**Insulinoma-associated protein 1 (Insm1) in Mus musculus [Q63ZV0]**

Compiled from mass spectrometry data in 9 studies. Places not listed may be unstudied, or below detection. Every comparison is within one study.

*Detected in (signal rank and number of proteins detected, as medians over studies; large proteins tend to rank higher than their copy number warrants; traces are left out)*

- pancreatic islets; no. 3200 of 8400 (3 studies, 2400 to 5500)
- embryonic cerebral cortex; no. 4200 of 6200 (2 studies, 3700 to 4700)
- MIN6 cells; no. 4900 of 8300 (1 study)

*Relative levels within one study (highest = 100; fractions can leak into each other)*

- fractions of neural stem cells: nucleus 100, whole 43, cytosol 31

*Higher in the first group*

- Oat knockout vs heterozygous — retina of Oat mutant mouse line — 2-fold (n=4)

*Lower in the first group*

- beta-cell Vps41 knockout vs floxed control — pancreatic islets of female mice — 3.1-fold (n=3)

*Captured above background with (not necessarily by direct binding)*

- HA-FLAG-CCNF pull-down vs HA-FLAG-TBC1D7 pull-down — anti-HA pull-downs from mouse N2a cells stably expressing HA-FLAG-tagged proteins — quantified only in CCNF bait (n=3)

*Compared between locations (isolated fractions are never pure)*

- nucleus vs whole cell input — mouse neural stem cells — 2.3-fold higher (n=4)
- nucleus vs cytosol — mouse neural stem cells — 3.1-fold higher (n=4)